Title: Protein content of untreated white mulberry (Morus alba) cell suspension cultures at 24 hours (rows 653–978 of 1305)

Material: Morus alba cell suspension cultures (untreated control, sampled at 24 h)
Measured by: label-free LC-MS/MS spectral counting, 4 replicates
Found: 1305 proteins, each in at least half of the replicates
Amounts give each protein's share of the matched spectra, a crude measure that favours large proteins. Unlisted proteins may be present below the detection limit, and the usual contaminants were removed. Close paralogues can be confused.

Large proline-rich protein BAG6 (L484_011666) [W9RF91]: 0.038%; DnaJ-like protein (L484_012593) [W9QKT3]: 0.037%; 6-phosphogluconate dehydrogenase, decarboxylating (L484_009662) [W9RDY0]: 0.037%; phosphoribosylamine--glycine ligase (L484_002332) [W9R8C0]: 0.037%; Small ribosomal subunit protein uS2 (L484_020343) [W9RN56]: 0.037%; Branched-chain-amino-acid aminotransferase-like protein 2 (L484_020649) [W9S953]: 0.037%; Thioredoxin M3 (L484_027517) [W9RYA9]: 0.037%; Putative 3,4-dihydroxy-2-butanone kinase (L484_011342) [W9R970]: 0.037%; Malic enzyme (L484_006551) [W9SLQ6]: 0.037%; Superoxide dismutase (L484_010676) [W9RZP5]: 0.037%; Protein SPIRAL1-like 1 (L484_026438) [W9QNX4]: 0.037%; Bifunctional protein FolD (L484_006559) [W9RX84]: 0.037%; DUF1421 domain-containing protein (L484_020546) [W9S8S3]: 0.037%; superoxide dismutase (L484_010230) [W9RSS6]: 0.037%; Dehydrin ERD10 (L484_011671) [W9RF95]: 0.037%; Eukaryotic translation initiation factor 3 subunit D (L484_017733) [W9SMB7]: 0.037%.
Polyadenylate-binding protein RBP47C (L484_026088) [W9R830]: 0.037%; sucrose-phosphate phosphatase (L484_006443) [W9SD97]: 0.037%; UDP-glucose 4-epimerase (L484_002240) [W9RMQ8]: 0.037%; Sm domain-containing protein (L484_016776) [W9S4C7]: 0.037%; Single-stranded DNA binding protein Ssb-like OB fold domain-containing protein (L484_012156) [W9R7A6]: 0.037%; Uncharacterized RNA-binding protein (L484_011062) [W9QU11]: 0.037%; Xanthoxin dehydrogenase (L484_008603) [W9RU72]: 0.037%; Germin-like protein (L484_022674) [W9RKU9]: 0.035%; Quinone oxidoreductase-like protein (L484_020496) [W9S0J5]: 0.035%; Phospholipase D (L484_025784) [W9R3T9]: 0.035%; Triosephosphate isomerase (L484_025239) [W9S4U6]: 0.035%; Ubiquinone biosynthesis protein (L484_003546) [W9RUP4]: 0.035%; S-(hydroxymethyl)glutathione dehydrogenase (L484_015899) [W9QX22]: 0.035%; Heme-binding-like protein (L484_023627) [W9RGH7]: 0.035%; Sulfite reductase [ferredoxin], chloroplastic (L484_015306) [W9RR24]: 0.035%, seen in 3 of 4; RNA-binding protein Musashi-2-like protein (L484_009513) [W9R476]: 0.035%.
Peroxidase (L484_002213) [W9QCN8]: 0.034%; COP9 signalosome complex subunit 5b (L484_002292) [W9S9C6]: 0.034%; Mitochondrial fission 1 protein (L484_002548) [W9S2K9]: 0.034%; Uncharacterized protein (L484_013084) [W9RQ59]: 0.034%; Putative sarcosine oxidase (L484_019852) [W9S9T8]: 0.034%; Formamidase (L484_005911) [W9QLK7]: 0.034%; Rhodanese domain-containing protein (L484_026666) [W9SMZ2]: 0.034%; Ubiquitin-conjugating enzyme E2 10 (L484_011471) [W9RDV8]: 0.034%; T-complex protein 1 subunit zeta (L484_008659) [W9SBA0]: 0.034%; non-specific serine/threonine protein kinase (L484_012739) [W9RID5]: 0.034%; small monomeric GTPase (L484_007731) [W9RIB4]: 0.034%; 3-deoxy-8-phosphooctulonate synthase (A0A089Q605): 0.034%; Small nuclear ribonucleoprotein Sm D3 (L484_019213) [W9R1C6]: 0.034%; ATP-dependent zinc metalloprotease FTSH 2 (L484_021363) [W9RHR9]: 0.033%; Nucleoside diphosphate kinase (L484_006917) [W9SFA4]: 0.033%; CCT-beta (L484_011662) [W9S424]: 0.033%.
RNA helicase (L484_014963) [W9SYJ0]: 0.033%; Trihelix transcription factor GT-3b (L484_016407) [W9RYU5]: 0.033%; DUF1421 domain-containing protein (L484_009824) [W9STD6]: 0.033%; 3-oxoacyl-[acyl-carrier-protein] reductase FabG (L484_014679) [W9SM73]: 0.033%; Protein EXORDIUM-like 2 (L484_012733) [W9RFX2]: 0.033%, seen in 3 of 4; 40S ribosomal protein S13 (L484_025575) [W9R8M7]: 0.033%; Branchpoint-bridging protein (L484_015498) [W9RS15]: 0.033%; Kynurenine formamidase (L484_027457) [W9S644]: 0.033%; Branched-chain-amino-acid aminotransferase (L484_007773) [W9RKD9]: 0.033%; Glycine-rich protein 2b (L484_024979) [W9QKF3]: 0.033%; Alanyl-tRNA editing protein AlaX-L (L484_023538) [W9R6Z4]: 0.033%; Dynamin-related protein 5A (L484_002239) [W9RMA5]: 0.033%; Thioredoxin O1 (L484_009848) [W9R4T1]: 0.033%; Dihydrolipoamide acetyltransferase component of pyruvate dehydrogenase complex (L484_016376) [W9RW48]: 0.033%; Ras-related protein RABA5c (L484_015836) [W9RDQ1]: 0.033%; Purple acid phosphatase (L484_019286) [W9SG88]: 0.033%, seen in 3 of 4.
60S acidic ribosomal protein P2-4 (L484_013777) [W9QSW8]: 0.033%; Probable bifunctional methylthioribulose-1-phosphate dehydratase/enolase-phosphatase E1 (L484_011320) [W9R946]: 0.033%; Profilin (L484_006986) [W9SH04]: 0.033%; RNA-binding protein Luc7-like 2 (L484_005579) [W9RF29]: 0.033%; SHSP domain-containing protein (L484_006032) [W9QZV2]: 0.033%; Acyl carrier protein (L484_005582) [W9RQC9]: 0.033%; Glutathione peroxidase (L484_024291) [W9QS90]: 0.033%; RNA and export factor-binding protein 2 (L484_001844) [W9QZL4]: 0.033%; Isocitrate dehydrogenase (L484_024368) [W9SLH0]: 0.032%, seen in 3 of 4; 40S ribosomal protein S4 (L484_006934) [W9QN52]: 0.032%; nicotinate-nucleotide diphosphorylase (carboxylating) (L484_009961) [W9SGV4]: 0.032%; Arginine biosynthesis bifunctional protein ArgJ, chloroplastic (L484_014761) [W9QLY8]: 0.032%; phosphopyruvate hydratase (L484_022084) [W9SDX6]: 0.031%, seen in 3 of 4; Importin subunit alpha (L484_007752) [W9RID2]: 0.031%; Pyruvate kinase (L484_023055) [W9RLI9]: 0.031%, seen in 3 of 4; isopentenyl-diphosphate Delta-isomerase (IDI) [A0A0M4LB00]: 0.031%.
GTP cyclohydrolase II (L484_004130) [W9S7K9]: 0.031%, seen in 3 of 4; Elongation factor 1-gamma (L484_011642) [W9RN06]: 0.031%; 26S proteasome non-ATPase regulatory subunit 10 (L484_004246) [W9RCP0]: 0.031%; Splicing factor U2af small subunit B (L484_003564) [W9R317]: 0.031%; U6 snRNA-associated Sm-like protein LSm8 (LSM8) [W9QJF6]: 0.031%; NADH:ubiquinone oxidoreductase intermediate-associated protein 30 domain-containing protein (L484_007120) [W9RRQ8]: 0.031%; Putative transcription factor PosF21 (L484_016125) [W9QIN9]: 0.031%; Actin cytoskeleton-regulatory complex protein PAN1 (L484_013717) [W9QLD4]: 0.031%; Nucleoporin autopeptidase (L484_011825) [W9SV07]: 0.03%; TP53RK-binding protein (L484_027533) [W9SMK9]: 0.03%, seen in 3 of 4; Mitochondrial import inner membrane translocase subunit TIM17-2 (L484_006999) [W9SV38]: 0.03%; 40S ribosomal protein S9-2 (L484_006534) [W9QV98]: 0.03%; 10 kDa chaperonin (L484_008030) [W9QU16]: 0.03%; Aspartic proteinase nepenthesin-1 (L484_023982) [W9R8P6]: 0.03%; Translocon-associated protein subunit beta (L484_008714) [W9R8U7]: 0.03%; Putative G3BP-like protein (L484_019077) [W9S1W5]: 0.03%, seen in 3 of 4.
RNA-binding protein 39 (L484_016527) [W9QGD1]: 0.03%; Mitochondrial import inner membrane translocase subunit TIM44 (L484_005019) [W9RRU8]: 0.03%; EF-hand domain-containing protein (L484_002674) [W9RFZ5]: 0.03%; Ankyrin repeat domain-containing protein (L484_026610) [W9SCJ5]: 0.03%; DNA-damage-repair/toleration protein (L484_006170) [W9QKH1]: 0.03%; Pyrabactin resistance 1 protein (A0A6G8IS14): 0.03%, seen in 3 of 4; Serine/arginine-rich splicing factor 4 (L484_017255) [W9RFT1]: 0.03%; Prefoldin subunit 1 (L484_003921) [W9RLK5]: 0.03%, seen in 3 of 4; phosphoglucomutase (alpha-D-glucose-1,6-bisphosphate-dependent) (L484_001565) [W9SPR1]: 0.03%; GBF-interacting protein 1 N-terminal domain-containing protein (L484_004857) [W9QMQ8]: 0.03%; Phospholipase-like protein (L484_008367) [W9SLU2]: 0.03%; D-cysteine desulfhydrase (L484_019346) [W9QZC4]: 0.03%; UDP-glucuronate decarboxylase (L484_001851) [W9R277]: 0.029%; Peroxidase (L484_013081) [W9RCB0]: 0.028%, seen in 3 of 4; protein-serine/threonine phosphatase (L484_017250) [W9S4N3]: 0.028%; Maltase (L484_025925) [W9RFL8]: 0.028%.
acetyl-CoA carboxytransferase (L484_023614) [W9RPK5]: 0.028%; Delta(3,5)-Delta(2,4)-dienoyl-CoA isomerase (L484_017491) [W9QLC1]: 0.028%; glucan endo-1,3-beta-D-glucosidase (L484_027431) [W9SMB5]: 0.028%; Stress-response A/B barrel domain-containing protein (L484_026152) [W9RGC5]: 0.028%; SHSP domain-containing protein (L484_006031) [W9QE91]: 0.028%; Protein phosphatase (L484_009052) [W9RJ97]: 0.028%; Glutamate--cysteine ligase, chloroplastic (L484_024282) [W9QH55]: 0.028%; Oxysterol-binding protein-related protein (ORP) [A0A075M309]: 0.028%; Nicotinamide mononucleotide adenylyltransferase 1 (L484_004025) [W9RZ99]: 0.028%; Dihydrolipoamide acetyltransferase component of pyruvate dehydrogenase complex (L484_007206) [W9S1D3]: 0.027%, seen in 3 of 4; Uncharacterized RNA-binding protein (L484_008334) [W9S003]: 0.027%, seen in 3 of 4; L-ascorbate oxidase-like protein (L484_014340) [W9RW65]: 0.027%, seen in 3 of 4; Ras-related protein RABD2c (L484_024030) [W9RPK9]: 0.027%; Agmatine deiminase (L484_005320) [W9R8W8]: 0.027%; Aspartic proteinase nepenthesin-1 (L484_017553) [W9R017]: 0.027%; Aspartic proteinase nepenthesin-1 (L484_019203) [W9QQY3]: 0.027%.
Protein SGT1 homolog (L484_014214) [W9S0A6]: 0.027%; Pectinesterase (L484_017990) [W9R269]: 0.027%; 40S ribosomal protein S16 (L484_027503) [W9S673]: 0.027%, seen in 3 of 4; NAD(P)-binding domain-containing protein (L484_007159) [W9S7D6]: 0.027%, seen in 3 of 4; Tubulin alpha chain (L484_019089) [W9SLL4]: 0.027%; 60S ribosomal protein L6 (L484_028056) [W9SWB4]: 0.027%; Dienelactone hydrolase domain-containing protein (L484_010041) [W9RU07]: 0.027%; UBX domain-containing protein 1 (L484_022030) [W9RP67]: 0.027%; Probable 6-phosphogluconolactonase (L484_026445) [W9QW99]: 0.027%; Nucleolysin TIAR (L484_008158) [W9S9K5]: 0.027%; Reticulon-4-interacting protein 1 (L484_012169) [W9RFJ4]: 0.027%; UDP-glucose 4-epimerase (L484_010554) [W9SZ80]: 0.027%; Glutathione reductase (GR) [A0A6G8IUB2]: 0.027%; Dienelactone hydrolase domain-containing protein (L484_010049) [W9RL70]: 0.027%; Sucrose synthase (L484_011123) [W9QMM2]: 0.027%; allene-oxide cyclase (L484_008669) [W9SBB1]: 0.027%.
Glucosidase II subunit alpha (L484_014726) [W9R074]: 0.027%; Uncharacterized protein (L484_008392) [W9SGS5]: 0.027%; EF-hand domain-containing protein (L484_024582) [W9S6W9]: 0.027%; Ribulose-phosphate 3-epimerase (L484_017617) [W9SGF0]: 0.027%; Putative protease Do-like 14 (L484_006670) [W9RQ48]: 0.027%; Delta-1-pyrroline-5-carboxylate dehydrogenase 12A1 (L484_007630) [W9QIA3]: 0.027%, seen in 3 of 4; Acid phosphatase 1 (L484_006982) [W9S6E0]: 0.027%; GDSL esterase/lipase (L484_001832) [W9S455]: 0.027%, seen in 3 of 4; pyruvate decarboxylase (L484_006154) [W9S7M4]: 0.027%; Succinate dehydrogenase [ubiquinone] iron-sulfur subunit, mitochondrial (L484_017682) [W9S8I7]: 0.027%; Protein FLX-like 1 (L484_017501) [W9R1J6]: 0.027%, seen in 3 of 4; BSD domain-containing protein (L484_013005) [W9S629]: 0.027%; phosphoribosylaminoimidazole carboxylase (L484_024548) [W9RQT0]: 0.027%; 40S ribosomal protein S15a-1 (L484_025390) [W9R286]: 0.027%; DNA-directed RNA polymerase RBP11-like dimerisation domain-containing protein (L484_004214) [W9RE93]: 0.027%; Nuclear matrix constituent protein 1-like protein (L484_009144) [W9R5Q2]: 0.027%, seen in 3 of 4.
3-oxoacyl-[acyl-carrier-protein] reductase (L484_006732) [W9RTD1]: 0.027%; 3-hydroxybutyryl-CoA dehydratase (L484_009255) [W9S3Z6]: 0.027%, seen in 3 of 4; NECAP PHear domain-containing protein (L484_005644) [W9RFB8]: 0.027%; YTH domain-containing family protein (L484_010443) [W9QXI1]: 0.027%, seen in 3 of 4; glutathione transferase (L484_023665) [W9S5P8]: 0.026%; Uncharacterized protein (L484_002458) [W9S4C0]: 0.026%; 40S ribosomal protein S15 (L484_024561) [W9RI49]: 0.026%; Peptidase M20 dimerisation domain-containing protein (L484_020178) [W9QVS6]: 0.026%, seen in 3 of 4; Proteasome subunit beta type-3-A (L484_013374) [W9QYY7]: 0.026%; Formation of crista junctions protein 1 (L484_020130) [W9RBA3]: 0.026%; Uncharacterized protein (L484_002346) [W9RR71]: 0.026%; Eukaryotic translation initiation factor 6 (EIF6) [W9RQ79]: 0.025%; glucuronokinase (L484_020582) [W9S8V0]: 0.025%, seen in 3 of 4; Nucleoid-associated protein (L484_003694) [W9RZY9]: 0.025%; WPP domain-containing protein (L484_006808) [W9S572]: 0.025%; Profilin (L484_005874) [W9R775]: 0.025%.
Aquaporin TIP1-1 (L484_022578) [W9RIV2]: 0.025%; ACT domain-containing protein ACR (L484_018358) [W9QRG0]: 0.025%; Stress up-regulated Nod 19 protein (L484_011610) [W9RAG4]: 0.025%, seen in 3 of 4; Malonyl-CoA:ACP transacylase (MAT) domain-containing protein (L484_011151) [W9RA88]: 0.025%; Protein SRG1 (L484_015629) [W9QY27]: 0.025%; CBS domain-containing protein CBSX1 (L484_007219) [W9QU25]: 0.025%; D-3-phosphoglycerate dehydrogenase (L484_004985) [W9S6H0]: 0.025%, seen in 3 of 4; PITH domain-containing protein (L484_019527) [W9RE41]: 0.025%; Ribosome-recycling factor, chloroplastic (L484_017878) [W9SAR3]: 0.025%; 60S ribosomal protein L32-1 (L484_015831) [W9RDP8]: 0.025%, seen in 3 of 4; Anamorsin homolog (L484_014980) [W9SI96]: 0.025%, seen in 3 of 4; Ran-specific GTPase-activating protein 2 (L484_019435) [W9S4T9]: 0.025%; FKBP12-interacting protein of 37 kDa (L484_014565) [W9RIB6]: 0.025%; Calreticulin (L484_016150) [W9QBQ1]: 0.025%, seen in 3 of 4; Riboflavin synthase (L484_009818) [W9STD1]: 0.025%; Quinone oxidoreductase-like protein (L484_020499) [W9S8N9]: 0.025%.
Small ribosomal subunit protein mS35 mitochondrial conserved domain-containing protein (L484_013264) [W9S469]: 0.025%; D-3-phosphoglycerate dehydrogenase (L484_027471) [W9SMF3]: 0.025%; Uncharacterized protein (L484_008900) [W9RSV6]: 0.025%; Pyruvate dehydrogenase E1 component subunit alpha-1 (L484_000057) [W9SMJ1]: 0.025%; Uncharacterized protein (L484_000569) [W9SEW8]: 0.025%; Putative DNA repair protein RAD23-4 (L484_008646) [W9RXI7]: 0.025%; Glycine-rich protein 2 (L484_026671) [W9SMZ6]: 0.025%; E2 ubiquitin-conjugating enzyme (L484_024253) [W9QPJ6]: 0.025%; YTH domain-containing family protein (L484_003931) [W9QYM7]: 0.025%, seen in 3 of 4; Putative plastid-lipid-associated protein 6 (L484_011714) [W9RJ49]: 0.025%; transaldolase (L484_019027) [W9RGJ1]: 0.025%; Glycine-rich RNA-binding, abscisic acid-inducible protein (L484_022564) [W9R877]: 0.025%; threonine synthase (L484_013461) [W9QZD6]: 0.025%, seen in 3 of 4; WD-40 repeat-containing protein MSI3 (L484_008382) [W9RXI4]: 0.025%; Neutral ceramidase (L484_023621) [W9RS01]: 0.025%, seen in 3 of 4; 5-methyltetrahydropteroyltriglutamate--homocysteine S-methyltransferase (A0A7M1Y783): 0.025%.
Ribosomal protein (L484_007939) [W9RKB9]: 0.025%, seen in 3 of 4; U3 small nucleolar RNA-interacting protein 2 (L484_026018) [W9R7L4]: 0.023%; Serine/arginine-rich splicing factor 10 (L484_002329) [W9R5E2]: 0.023%; Cell division cycle protein 48-like protein (L484_014150) [W9R972]: 0.023%, seen in 3 of 4; Wound-induced protein WIN2 (L484_024571) [W9RI60]: 0.023%; Proteasome assembly chaperone 1 (L484_026535) [W9RAT3]: 0.023%; Lipoyl-binding domain-containing protein (L484_012276) [W9QJ96]: 0.023%; Actin-related protein 4 (L484_003016) [W9R529]: 0.023%; Serine hydroxymethyltransferase (L484_025551) [W9RNV1]: 0.023%; Band 7 domain-containing protein (L484_026416) [W9QNV7]: 0.023%; ACT domain-containing protein ACR (L484_001356) [W9SNX2]: 0.023%; Uncharacterized protein (L484_024774) [W9R6X4]: 0.023%; Bifunctional purine biosynthesis protein PurH (L484_015524) [W9RJE8]: 0.022%; Cell division cycle 5-like protein (L484_024515) [W9RI03]: 0.022%, seen in 3 of 4; ER membrane protein complex subunit 10 (L484_005580) [W9S3W5]: 0.022%; Uncharacterized RNA-binding protein (L484_018029) [W9RRQ2]: 0.022%, seen in 3 of 4.
Large ribosomal subunit protein uL4m (L484_014155) [W9R977]: 0.022%, seen in 3 of 4; Uncharacterized protein (L484_013791) [W9QQG0]: 0.022%; Glutathione S-transferase (L484_021055) [W9RBX4]: 0.022%; 60S ribosomal protein L3 (L484_004471) [W9S5Y9]: 0.022%; Methylenetetrahydrofolate reductase (L484_024666) [W9R4J3]: 0.022%, seen in 3 of 4; Negatively light-regulated protein (L484_010346) [W9RND1]: 0.022%; 4-hydroxy-3-methylbut-2-en-1-yl diphosphate synthase (ferredoxin), chloroplastic (HDS) [A0A1D8KVW1]: 0.022%, seen in 3 of 4; Putative histone H2A variant 3 (L484_025635) [W9RXK9]: 0.022%; Arginine/serine-rich-splicing factor RSP31 (L484_023468) [W9S2E8]: 0.022%; Glycine-rich RNA-binding, abscisic acid-inducible protein (L484_017027) [W9RWS5]: 0.022%; Succinate dehydrogenase subunit 6 (L484_017143) [W9QTG2]: 0.022%; Uncharacterized protein (L484_019511) [W9RBP9]: 0.022%; Putative prefoldin subunit 5 (L484_004772) [W9R2M3]: 0.022%; Cytochrome b5 (L484_015222) [W9SDR1]: 0.022%; Sm domain-containing protein (L484_006497) [W9SA12]: 0.022%; 60S ribosomal protein L14-2 (L484_011723) [W9RUD0]: 0.022%.
Cysteine synthase (L484_006185) [W9QKD7]: 0.022%; Xylem cysteine proteinase 1 (L484_013732) [W9QLF0]: 0.022%, seen in 3 of 4; Alpha-L-arabinofuranosidase B arabinose-binding domain-containing protein (L484_007961) [W9QXE7]: 0.022%; Uncharacterized protein (L484_015202) [W9SDN8]: 0.022%; 60S acidic ribosomal protein P3-2 (L484_009210) [W9SDZ4]: 0.022%; NADP-dependent oxidoreductase domain-containing protein (L484_016650) [W9RXE3]: 0.022%; anthranilate synthase (L484_019289) [W9RRJ0]: 0.022%; 60S ribosomal protein L30 (L484_022535) [W9R537]: 0.022%, seen in 3 of 4; Altered inheritance of mitochondria protein 32 (L484_020571) [W9SPZ8]: 0.022%; Protein lap1 (L484_002065) [W9RS06]: 0.022%; Cell wall hydroxyproline-rich glycoprotein (L484_024423) [W9S7U2]: 0.022%; DNA-directed RNA polymerases I and III subunit RPAC1 (L484_023715) [W9QYH6]: 0.022%; Adenylyl cyclase-associated protein (L484_027433) [W9S8N2]: 0.022%; UDP-arabinopyranose mutase (L484_026453) [W9QNZ0]: 0.022%; Histone H3 (L484_007967) [W9QPP9]: 0.022%; 29 kDa ribonucleoprotein B (L484_024380) [W9S7Q1]: 0.021%, seen in 3 of 4.
diaminopimelate decarboxylase (L484_008751) [W9RRC0]: 0.021%, seen in 3 of 4; Histone H2A (L484_021167) [W9QQY1]: 0.021%, seen in 3 of 4; Cupin type-2 domain-containing protein (L484_023398) [W9SG45]: 0.021%, seen in 3 of 4; 60S ribosomal protein L10 (L484_024157) [W9RLX2]: 0.021%, seen in 3 of 4; glutamate decarboxylase (L484_007797) [W9RQ01]: 0.021%, seen in 3 of 4; 14-3-3-like protein D (L484_004812) [W9RKB8]: 0.021%, seen in 3 of 4; GrpE protein homolog (L484_004151) [W9QF93]: 0.021%; V-type proton ATPase subunit C (L484_008700) [W9RB82]: 0.021%; Cysteine proteinase inhibitor (L484_004721) [W9RU19]: 0.021%; glutathione transferase (L484_011651) [W9RF77]: 0.021%; Glucose-6-phosphate 1-dehydrogenase (L484_016375) [W9SCJ1]: 0.021%, seen in 3 of 4; ferroxidase (L484_022224) [W9R035]: 0.021%; Beta'-coat protein (L484_019430) [W9S4T4]: 0.021%, seen in 3 of 4; Pleckstrin homology domain-containing family A member 8 (L484_027137) [W9SBM5]: 0.02%, seen in 2 of 4; UBA and UBX domain-containing protein (L484_004071) [W9R470]: 0.02%; 26S proteasome non-ATPase regulatory subunit 13 (L484_022796) [W9S568]: 0.02%, seen in 3 of 4.
Galactokinase (L484_004573) [W9SUH5]: 0.02%, seen in 3 of 4; Putative methyltransferase (L484_005230) [W9R8K0]: 0.02%, seen in 3 of 4; dihydroneopterin aldolase (L484_016900) [W9RVJ2]: 0.02%; WPP domain-containing protein (L484_001000) [W9RR90]: 0.02%; Sulfite oxidase (L484_010765) [W9SII7]: 0.02%; Sex determination protein tasselseed-2 (L484_008695) [W9RB79]: 0.02%, seen in 3 of 4; Aspartate aminotransferase (L484_010371) [W9RZ69]: 0.02%; Importin subunit alpha (L484_005600) [W9R2W6]: 0.02%; Mitotic checkpoint protein (L484_003684) [W9RAF5]: 0.02%; Microtubule-associated protein 70-2 (L484_005541) [W9QPZ4]: 0.02%, seen in 3 of 4; Aspartic proteinase (L484_014182) [W9R9F0]: 0.019%; Poly(RC)-binding protein 3 (L484_005636) [W9SIR6]: 0.019%, seen in 3 of 4; Ubiquitin-like modifier-activating enzyme 5 (L484_005507) [W9RVL0]: 0.019%; SHSP domain-containing protein (L484_003579) [W9RMY8]: 0.019%; DUF985 domain-containing protein (L484_003545) [W9R6A9]: 0.019%; AT-hook motif nuclear-localized protein (L484_022433) [W9R2H5]: 0.019%.
Proton pump-interactor 1 (L484_011324) [W9QMM9]: 0.019%; Short-chain dehydrogenase/reductase 2 (L484_022552) [W9QUP3]: 0.019%, seen in 3 of 4; 14-3-3-like protein B (L484_002824) [W9RQ92]: 0.019%, seen in 3 of 4; Peroxidase (L484_013984) [W9QU60]: 0.019%; Red chlorophyll catabolite reductase (L484_011073) [W9QU20]: 0.019%, seen in 3 of 4; Small ribosomal subunit protein bS18c (L484_009617) [W9RTR0]: 0.019%; Localized to the inner membrane of the chloroplast (L484_024832) [W9QWH0]: 0.019%; NADH dehydrogenase [ubiquinone] 1 beta subcomplex subunit 9 (L484_004478) [W9R9D4]: 0.019%; BAG family molecular chaperone regulator 7 (L484_003384) [W9S1M7]: 0.019%; CDK5RAP3-like protein (L484_028045) [W9S802]: 0.019%, seen in 3 of 4; Trihelix transcription factor GT-3b (L484_022721) [W9SMK5]: 0.019%, seen in 3 of 4; 60S ribosomal protein L27 (L484_017735) [W9SC93]: 0.019%, seen in 3 of 4; RNA-binding protein EWS (L484_000541) [W9SEA1]: 0.019%; ATP phosphoribosyltransferase (L484_018444) [W9QK95]: 0.019%; (S)-2-hydroxy-acid oxidase (L484_021638) [W9SH54]: 0.019%, seen in 3 of 4; Guanine nucleotide-binding protein subunit beta-like protein (L484_017402) [W9R532]: 0.019%.
Uncharacterized protein (L484_013349) [W9S8E7]: 0.019%; Nucleolar protein 56 (L484_002679) [W9S8K9]: 0.019%; Acyl-CoA-binding domain-containing protein (L484_002545) [W9S9Z2]: 0.019%; Eukaryotic translation initiation factor 2 subunit beta (L484_010340) [W9QYM9]: 0.019%; ABC transporter B family member 29 (L484_019140) [W9QUA0]: 0.019%; RWD domain-containing protein 1 (L484_008117) [W9QFF9]: 0.018%, seen in 3 of 4; Polyadenylate-binding protein RBP47B (L484_017881) [W9SPF1]: 0.018%, seen in 3 of 4; Protein-lysine N-methyltransferase L484_027123 (L484_027123) [W9S0Z4]: 0.018%, seen in 3 of 4; Serine/arginine-rich splicing factor 1 (L484_003257) [W9RYT8]: 0.018%, seen in 3 of 4; alanine--glyoxylate transaminase (L484_020105) [W9RBE3]: 0.018%; ubiquitinyl hydrolase 1 (L484_024018) [W9RXQ9]: 0.018%; Pollen-specific protein C13 (L484_021545) [W9SH60]: 0.018%; Tryptophan--tRNA ligase, cytoplasmic (L484_006457) [W9S271]: 0.018%; Universal stress protein A-like protein (L484_001248) [W9SMU1]: 0.018%, seen in 3 of 4; 4-hydroxy-4-methyl-2-oxoglutarate aldolase (L484_013920) [W9QJ00]: 0.018%; GBF-interacting protein 1 N-terminal domain-containing protein (L484_014864) [W9S203]: 0.017%, seen in 3 of 4.
GTP-binding nuclear protein (L484_005609) [W9SFL0]: 0.017%; 7,8-dihydroneopterin aldolase (L484_005524) [W9QPY2]: 0.017%; Dynamin-related protein 1E (L484_023896) [W9RDK7]: 0.017%; Protein FLX-like 2 (L484_009687) [W9RE05]: 0.017%, seen in 3 of 4; 12-oxophytodienoate reductase 1 (L484_014300) [W9RK25]: 0.017%; UDP-glucose 6-dehydrogenase (L484_006653) [W9SAA4]: 0.017%.